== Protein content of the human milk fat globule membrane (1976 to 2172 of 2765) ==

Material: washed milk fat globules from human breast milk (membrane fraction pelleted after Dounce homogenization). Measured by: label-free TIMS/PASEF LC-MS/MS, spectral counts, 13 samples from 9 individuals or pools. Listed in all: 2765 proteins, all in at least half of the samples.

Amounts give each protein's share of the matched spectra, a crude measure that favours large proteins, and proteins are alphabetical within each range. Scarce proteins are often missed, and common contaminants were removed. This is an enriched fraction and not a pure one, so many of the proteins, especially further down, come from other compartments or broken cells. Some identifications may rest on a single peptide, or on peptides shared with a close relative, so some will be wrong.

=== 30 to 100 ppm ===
ABHD3 (Phospholipase ABHD3) [Q8WU67]: annotated in: membrane; ACBD5 (Acyl-CoA-binding domain-containing protein 5) [Q5T8D3]: annotated in: peroxisome; ADGRE2 (Adhesion G protein-coupled receptor E2) [Q9UHX3]: annotated in: cell membrane and cell projection; ADRM1 (Proteasomal ubiquitin receptor ADRM1) [Q16186]: annotated in: cytoplasm and nucleus; AIG1 (Androgen-induced gene 1 protein) [Q9NVV5]: annotated in: cell membrane; ANKRD28 (Serine/threonine-protein phosphatase 6 regulatory ankyrin repeat subunit A) [O15084]: annotated in: nucleus and nucleoplasm; AP2B1 (AP-2 complex subunit beta) [P63010]: annotated in: cell membrane and membrane; APOL2 (Apolipoprotein L2) [Q9BQE5]: annotated in: cytoplasm; ARFGAP3 (ADP-ribosylation factor GTPase-activating protein 3) [Q9NP61]: annotated in: cytoplasm and Golgi; ARHGEF5 (Rho guanine nucleotide exchange factor 5) [Q12774]: annotated in: cytoplasm and nucleus; ARPC1A (Actin-related protein 2/3 complex subunit 1A) [Q92747]: annotated in: cytoplasm and cytoskeleton; ASRGL1 (Isoaspartyl peptidase/L-asparaginase) [Q7L266]: annotated in: cytoplasm; ATG101 (Autophagy-related protein 101) [Q9BSB4]: annotated in: cytoplasm and preautophagosomal structure; ATG4C (Cysteine protease ATG4C) [Q96DT6]: annotated in: cytoplasm; ATL2 (Atlastin-2) [Q8NHH9]: annotated in: endoplasmic reticulum.
ATP5MK (ATP synthase F(0) complex subunit k, mitochondrial) [Q96IX5]: annotated in: mitochondrion; AVL9 (Late secretory pathway protein AVL9 homolog) [Q8NBF6]: annotated in: recycling endosome and membrane; B3GLCT (Beta-1,3-glucosyltransferase) [Q6Y288]: annotated in: endoplasmic reticulum; BABAM2 (BRISC and BRCA1-A complex member 2) [Q9NXR7]: annotated in: cytoplasm and nucleus; BAIAP2L1 (BAR/IMD domain-containing adapter protein 2-like 1) [Q9UHR4]: annotated in: cytoplasm and cytoskeleton; BDH1 (D-beta-hydroxybutyrate dehydrogenase, mitochondrial) [Q02338]: annotated in: mitochondrion; BRCC3 (Lys-63-specific deubiquitinase BRCC36) [P46736]: annotated in: nucleus and cytoplasm; CA2 (Carbonic anhydrase 2) [P00918]: annotated in: cytoplasm and cell membrane; CAMK2G (Calcium/calmodulin-dependent protein kinase type II subunit gamma) [Q13555]: annotated in: sarcoplasmic reticulum membrane; CCDC22 (Coiled-coil domain-containing protein 22) [O60826]: annotated in: endosome and cytoplasm; CCM2 (Cerebral cavernous malformations 2 protein) [Q9BSQ5]: annotated in: cytoplasm; CCNYL1 (Cyclin-Y-like protein 1) [Q8N7R7]: annotated in: cell membrane; CERK (Ceramide kinase) [Q8TCT0]: annotated in: cytoplasm and cell membrane; CIAO1 (Probable cytosolic iron-sulfur protein assembly protein CIAO1) [O76071]: annotated in: cytoplasm; CISD1 (CDGSH iron-sulfur domain-containing protein 1) [Q9NZ45]: annotated in: mitochondrion.
CLDN23 (Claudin-23) [Q96B33]: annotated in: cell junction and tight junction; CNPY3 (Protein canopy homolog 3) [Q9BT09]: annotated in: endoplasmic reticulum; COMMD4 (COMM domain-containing protein 4) [Q9H0A8]: annotated in: cytoplasm and nucleus; COPG2 (Coatomer subunit gamma-2) [Q9UBF2]: annotated in: cytoplasm and cytosol; COX5B (Cytochrome c oxidase subunit 5B, mitochondrial) [P10606]: annotated in: mitochondrion; COX6C (Cytochrome c oxidase subunit 6C) [P09669]: annotated in: mitochondrion; CRKL (Crk-like protein) [P46109]; CTNND1 (Catenin delta-1) [O60716]: annotated in: cell junction and adherens junction; CTTN (Src substrate cortactin) [Q14247]: annotated in: cytoplasm and cytoskeleton; CUL5 (Cullin-5) [Q93034]: annotated in: nucleus; DAPK2 (Death-associated protein kinase 2) [Q9UIK4]: annotated in: cytoplasm and cytoplasmic vesicle; DBT (Lipoamide acyltransferase component of branched-chain alpha-keto acid dehydrogenase complex, mitochondrial) [P11182]: annotated in: mitochondrion; DCTN4 (Dynactin subunit 4) [Q9UJW0]: annotated in: cytoplasm and cytoskeleton; DDAH2 (Putative hydrolase DDAH2) [O95865]: annotated in: cytoplasm and mitochondrion; DERA (Deoxyribose-phosphate aldolase) [Q9Y315]: annotated in: cytoplasm and cytoplasmic granule.
EDC4 (Enhancer of mRNA-decapping protein 4) [Q6P2E9]: annotated in: cytoplasm and p-body; EMC4 (ER membrane protein complex subunit 4) [Q5J8M3]: annotated in: endoplasmic reticulum; ENDOD1 (Endonuclease domain-containing 1 protein) [O94919]: annotated in: secreted; EPS15 (Epidermal growth factor receptor substrate 15) [P42566]: annotated in: cytoplasm and cell membrane; ETF1 (Eukaryotic peptide chain release factor subunit 1) [P62495]: annotated in: cytoplasm; EXOC8 (Exocyst complex component 8) [Q8IYI6]: annotated in: cytoplasm and perinuclear region; FA2H (Fatty acid 2-hydroxylase) [Q7L5A8]: annotated in: endoplasmic reticulum and microsome membrane; FAIM (Fas apoptotic inhibitory molecule 1) [Q9NVQ4]: annotated in: cytoplasm; FAM3C (Protein FAM3C) [Q92520]: annotated in: secreted and cytoplasmic vesicle; FHIP2B (FHF complex subunit HOOK-interacting protein 2B) [Q86V87]; FHOD1 (FH1/FH2 domain-containing protein 1) [Q9Y613]: annotated in: cytoplasm and cytoskeleton; FITM2 (Acyl-coenzyme A diphosphatase FITM2) [Q8N6M3]: annotated in: endoplasmic reticulum; FUBP3 (Far upstream element-binding protein 3) [Q96I24]: annotated in: nucleus; FUT6 (4-galactosyl-N-acetylglucosaminide 3-alpha-L-fucosyltransferase FUT6) [P51993]: annotated in: Golgi and secreted; FZD1 (Frizzled-1) [Q9UP38]: annotated in: cell membrane.
GALK2 (N-acetylgalactosamine kinase) [Q01415]; GALT (Galactose-1-phosphate uridylyltransferase) [P07902]; GAPVD1 (GTPase-activating protein and VPS9 domain-containing protein 1) [Q14C86]: annotated in: membrane and endosome; GBP1/GBP2 (Guanylate-binding protein 1) [P32455]: annotated in: cytoplasmic vesicle membrane and Golgi; GK (Glycerol kinase) [P32189]: annotated in: mitochondrion and nucleus; GLB1 (Beta-galactosidase) [P16278]: annotated in: lysosome and cytoplasm; GLUD1 (Glutamate dehydrogenase 1, mitochondrial) [P00367]: annotated in: mitochondrion and endoplasmic reticulum; GNPNAT1 (Glucosamine 6-phosphate N-acetyltransferase) [Q96EK6]: annotated in: Golgi and endosome membrane; GOLM1 (Golgi membrane protein 1) [Q8NBJ4]: annotated in: Golgi; HERC4 (Probable E3 ubiquitin-protein ligase HERC4) [Q5GLZ8]: annotated in: cytoplasm and cytosol; HGD (Homogentisate 1,2-dioxygenase) [Q93099]; HNRNPA2B1 (Heterogeneous nuclear ribonucleoproteins A2/B1) [P22626]: annotated in: nucleus and nucleoplasm; HNRNPA3 (Heterogeneous nuclear ribonucleoprotein A3) [P51991]: annotated in: nucleus; HNRNPH1/HNRNPF (Heterogeneous nuclear ribonucleoprotein H) [P31943]: annotated in: nucleus and nucleoplasm; HOOK1 (Protein Hook homolog 1) [Q9UJC3]: annotated in: cytoplasm and cytoskeleton.
ICMT (Protein-S-isoprenylcysteine O-methyltransferase) [O60725]: annotated in: endoplasmic reticulum; INSR (Insulin receptor) [P06213]: annotated in: cell membrane and late endosome; ITPA (Inosine triphosphate pyrophosphatase) [Q9BY32]: annotated in: cytoplasm; ITPR2 (Inositol 1,4,5-trisphosphate-gated calcium channel ITPR2) [Q14571]: annotated in: endoplasmic reticulum and cytoplasmic vesicle; JAGN1 (Protein jagunal homolog 1) [Q8N5M9]: annotated in: endoplasmic reticulum; JMJD7 (Bifunctional peptidase and (3S)-lysyl hydroxylase JMJD7) [P0C870]: annotated in: nucleus and cytoplasm; KCNK6 (Potassium channel subfamily K member 6) [Q9Y257]: annotated in: late endosome membrane and lysosome; KDELR3 (ER lumen protein-retaining receptor 3) [O43731]: annotated in: endoplasmic reticulum and Golgi; KPNA1 (Importin subunit alpha-5) [P52294]: annotated in: cytoplasm and nucleus; LARP4 (La-related protein 4) [Q71RC2]: annotated in: cytoplasm and stress granule; LDAF1 (Lipid droplet assembly factor 1) [Q96B96]: annotated in: endoplasmic reticulum and lipid droplet; LIMS1 (LIM and senescent cell antigen-like-containing domain protein 1) [P48059]: annotated in: cell junction and focal adhesion; LPCAT3 (Lysophospholipid acyltransferase 5) [Q6P1A2]: annotated in: endoplasmic reticulum; LRRC8A (Volume-regulated anion channel subunit LRRC8A) [Q8IWT6]: annotated in: cell membrane and lysosome; LRSAM1 (E3 ubiquitin-protein ligase LRSAM1) [Q6UWE0]: annotated in: cytoplasm.
MAP2K4 (Dual specificity mitogen-activated protein kinase kinase 4) [P45985]: annotated in: cytoplasm and nucleus; ME1 (NADP-dependent malic enzyme) [P48163]: annotated in: cytoplasm; MEMO1 (Protein MEMO1) [Q9Y316]; MFSD3 (Major facilitator superfamily domain-containing protein 3) [Q96ES6]: annotated in: membrane; MIEN1 (Migration and invasion enhancer 1) [Q9BRT3]: annotated in: cytoplasm and cytosol; MMS19 (MMS19 nucleotide excision repair protein homolog) [Q96T76]: annotated in: nucleus and cytoplasm; MOSPD2 (Motile sperm domain-containing protein 2) [Q8NHP6]: annotated in: endoplasmic reticulum; MOXD1 (DBH-like monooxygenase protein 1) [Q6UVY6]: annotated in: endoplasmic reticulum; MRI1 (Methylthioribose-1-phosphate isomerase) [Q9BV20]: annotated in: nucleus and cytoplasm; MTMR14 (Phosphatidylinositol-3,5-bisphosphate 3-phosphatase MTMR14) [Q8NCE2]: annotated in: cytoplasm; NAPB (Beta-soluble NSF attachment protein) [Q9H115]: annotated in: membrane; NDUFB5 (NADH dehydrogenase [ubiquinone] 1 beta subcomplex subunit 5, mitochondrial) [O43674]: annotated in: mitochondrion; NDUFS6 (NADH dehydrogenase [ubiquinone] iron-sulfur protein 6, mitochondrial) [O75380]: annotated in: mitochondrion; NPDC1 (Neural proliferation differentiation and control protein 1) [Q9NQX5]: annotated in: membrane; ORM1 (Alpha-1-acid glycoprotein 1) [P02763]: annotated in: secreted.
P2RY2 (P2Y purinoceptor 2) [P41231]: annotated in: cell membrane; P3H1 (Prolyl 3-hydroxylase 1) [Q32P28]: annotated in: endoplasmic reticulum and secreted; PANK4 (4'-phosphopantetheine phosphatase) [Q9NVE7]: annotated in: cytoplasm; PDPK1 (3-phosphoinositide-dependent protein kinase 1) [O15530]: annotated in: cytoplasm and nucleus; PEX12 (Peroxisome assembly protein 12) [O00623]: annotated in: peroxisome; PFKP (ATP-dependent 6-phosphofructokinase, platelet type) [Q01813]: annotated in: cytoplasm; PHKB (Phosphorylase b kinase regulatory subunit beta) [Q93100]: annotated in: cell membrane; PIN4 (Peptidyl-prolyl cis-trans isomerase NIMA-interacting 4) [Q9Y237]: annotated in: nucleus and nucleolus; PLOD1 (Procollagen-lysine,2-oxoglutarate 5-dioxygenase 1) [Q02809]: annotated in: rough endoplasmic reticulum membrane; PLP2 (Proteolipid protein 2) [Q04941]: annotated in: membrane; POLR2H (DNA-directed RNA polymerases I, II, and III subunit RPABC3) [P52434]: annotated in: nucleus and nucleolus; POMK (Protein O-mannose kinase) [Q9H5K3]: annotated in: endoplasmic reticulum; PON1 (Serum paraoxonase/arylesterase 1) [P27169]: annotated in: secreted and extracellular space; PPP2R5D (Serine/threonine-protein phosphatase 2A 56 kDa regulatory subunit delta isoform) [Q14738]: annotated in: cytoplasm and nucleus; PPP3CA (Protein phosphatase 3 catalytic subunit alpha) [Q08209]: annotated in: cytoplasm and cell membrane.
PPP5C (Serine/threonine-protein phosphatase 5) [P53041]: annotated in: nucleus and cytoplasm; PPP6R3 (Serine/threonine-protein phosphatase 6 regulatory subunit 3) [Q5H9R7]: annotated in: cytoplasm and nucleus; PRKCH (Protein kinase C eta type) [P24723]: annotated in: cytoplasm; PRKCI (Protein kinase C iota type) [P41743]: annotated in: cytoplasm and membrane; PRKCZ (Protein kinase C zeta type) [Q05513]: annotated in: cytoplasm and endosome; PRPSAP2 (Phosphoribosyl pyrophosphate synthase-associated protein 2) [O60256]; PSCA (Prostate stem cell antigen) [O43653]: annotated in: cell membrane; PTGFRN (Prostaglandin F2 receptor negative regulator) [Q9P2B2]: annotated in: endoplasmic reticulum and Golgi; PTRHD1 (Putative peptidyl-tRNA hydrolase PTRHD1) [Q6GMV3]; RAP2A (Ras-related protein Rap-2a) [P10114]: annotated in: midbody and cell projection; RAPGEF2 (Rap guanine nucleotide exchange factor 2) [Q9Y4G8]: annotated in: cytoplasm and perinuclear region; RASEF (Ras and EF-hand domain-containing protein) [Q8IZ41]: annotated in: cytoplasm and perinuclear region; RETREG3 (Reticulophagy regulator 3) [Q86VR2]: annotated in: endoplasmic reticulum; RFT1 (Man(5)GlcNAc(2)-PP-dolichol translocation protein RFT1) [Q96AA3]: annotated in: endoplasmic reticulum; RHOT2 (Mitochondrial Rho GTPase 2) [Q8IXI1]: annotated in: mitochondrion.
RPL26 (Large ribosomal subunit protein uL24) [P61254]: annotated in: cytoplasm; RPL28 (Large ribosomal subunit protein eL28) [P46779]: annotated in: cytoplasm; S100A6 (Protein S100-A6) [P06703]: annotated in: nucleus and cytoplasm; SAA4 (Serum amyloid A-4 protein) [P35542]: annotated in: secreted; SARAF (Store-operated calcium entry-associated regulatory factor) [Q96BY9]: annotated in: endoplasmic reticulum; SDF2 (Stromal cell-derived factor 2) [Q99470]: annotated in: secreted; SGTA (Small glutamine-rich tetratricopeptide repeat-containing protein alpha) [O43765]: annotated in: cytoplasm and nucleus; SLC25A13 (Electrogenic aspartate/glutamate antiporter SLC25A13, mitochondrial) [Q9UJS0]: annotated in: mitochondrion; SLC27A4 (Long-chain fatty acid transport protein 4) [Q6P1M0]: annotated in: endoplasmic reticulum; SLC35A3 (UDP-N-acetylglucosamine transporter) [Q9Y2D2]: annotated in: Golgi; SLC39A11 (Zinc transporter ZIP11) [Q8N1S5]: annotated in: cell membrane and nucleus; SLC41A3 (Solute carrier family 41 member 3) [Q96GZ6]: annotated in: mitochondrion; SMAD3/SMAD2 (Mothers against decapentaplegic homolog 3) [P84022]: annotated in: cytoplasm and nucleus; SNX27 (Sorting nexin-27) [Q96L92]: annotated in: early endosome membrane and cytoplasm; SNX8 (Sorting nexin-8) [Q9Y5X2]: annotated in: early endosome membrane.
SOAT1 (Sterol O-acyltransferase 1) [P35610]: annotated in: endoplasmic reticulum; SPNS1 (Protein spinster homolog 1) [Q9H2V7]: annotated in: lysosome and mitochondrion; SRR (Serine racemase) [Q9GZT4]; STAT6 (Signal transducer and activator of transcription 6) [P42226]: annotated in: cytoplasm and nucleus; STK16 (Serine/threonine-protein kinase 16) [O75716]: annotated in: cytoplasm and perinuclear region; STK38L (Serine/threonine-protein kinase 38-like) [Q9Y2H1]: annotated in: cytoplasm and cytoskeleton; STRADA (STE20-related kinase adapter protein alpha) [Q7RTN6]: annotated in: nucleus and cytoplasm; STX7 (Syntaxin-7) [O15400]: annotated in: early endosome membrane; STYK1 (Tyrosine-protein kinase STYK1) [Q6J9G0]: annotated in: membrane; SUCO (SUN domain-containing ossification factor) [Q9UBS9]: annotated in: rough endoplasmic reticulum membrane; SUMF1 (Formylglycine-generating enzyme) [Q8NBK3]: annotated in: endoplasmic reticulum; SYT7 (Synaptotagmin-7) [O43581]: annotated in: cell membrane and presynaptic cell membrane; TAX1BP1 (Tax1-binding protein 1) [Q86VP1]: annotated in: cytoplasm and mitochondrion; TBC1D10A (TBC1 domain family member 10A) [Q9BXI6]: annotated in: cell projection and microvillus; TECPR1 (Tectonin beta-propeller repeat-containing protein 1) [Q7Z6L1]: annotated in: cytoplasmic vesicle and autophagosome membrane.
TGOLN2 (Trans-Golgi network integral membrane protein 2) [O43493]: annotated in: cell membrane and Golgi; TIMP1 (Metalloproteinase inhibitor 1) [P01033]: annotated in: secreted; TIPRL (TIP41-like protein) [O75663]: annotated in: cytoplasm; TLN2 (Talin-2) [Q9Y4G6]: annotated in: cytoplasm and cell junction; TMBIM6 (Bax inhibitor 1) [P55061]: annotated in: endoplasmic reticulum; TMEM161A (Transmembrane protein 161A) [Q9NX61]: annotated in: membrane; TMEM41A (Transmembrane protein 41A) [Q96HV5]: annotated in: membrane; TMEM53 (Transmembrane protein 53) [Q6P2H8]: annotated in: nucleus; TMEM62 (Transmembrane protein 62) [Q0P6H9]: annotated in: membrane; TMEM92 (Transmembrane protein 92) [Q6UXU6]: annotated in: membrane; TNFRSF14 (Tumor necrosis factor receptor superfamily member 14) [Q92956]: annotated in: cell membrane; TOM1L2 (TOM1-like protein 2) [Q6ZVM7]; TP53I3 (Quinone oxidoreductase PIG3) [Q53FA7]; TYSND1 (Peroxisomal leader peptide-processing protease) [Q2T9J0]: annotated in: peroxisome; UBE2M (NEDD8-conjugating enzyme Ubc12) [P61081].
UBLCP1 (Ubiquitin-like domain-containing CTD phosphatase 1) [Q8WVY7]: annotated in: nucleus; UBTD1 (Ubiquitin domain-containing protein 1) [Q9HAC8]; UCHL5 (Ubiquitin carboxyl-terminal hydrolase isozyme L5) [Q9Y5K5]: annotated in: cytoplasm and nucleus; UFC1 (Ubiquitin-fold modifier-conjugating enzyme 1) [Q9Y3C8]; UFM1 (Ubiquitin-fold modifier 1) [P61960]: annotated in: nucleus and cytoplasm; UGT8 (2-hydroxyacylsphingosine 1-beta-galactosyltransferase) [Q16880]: annotated in: membrane and endoplasmic reticulum; UNC45A (Protein unc-45 homolog A) [Q9H3U1]: annotated in: cytoplasm and perinuclear region; VPS37B (Vacuolar protein sorting-associated protein 37B) [Q9H9H4]: annotated in: late endosome membrane; VPS51 (Vacuolar protein sorting-associated protein 51 homolog) [Q9UID3]: annotated in: Golgi and recycling endosome; WASHC4 (WASH complex subunit 4) [Q2M389]: annotated in: early endosome; WIPI1 (WD repeat domain phosphoinositide-interacting protein 1) [Q5MNZ9]: annotated in: Golgi and endosome; YBX3 (Y-box-binding protein 3) [P16989]: annotated in: cytoplasm and nucleus; YIF1A (Protein YIF1A) [O95070]: annotated in: endoplasmic reticulum and Golgi; YTHDF1 (YTH domain-containing family protein 1) [Q9BYJ9]: annotated in: cytoplasm and p-body; ZC3H15 (Zinc finger CCCH domain-containing protein 15) [Q8WU90]: annotated in: cytoplasm and nucleus.
ZDHHC3 (Palmitoyltransferase ZDHHC3) [Q9NYG2]: annotated in: Golgi; ZNF185 (Zinc finger protein 185) [O15231]: annotated in: cytoplasm and cytoskeleton.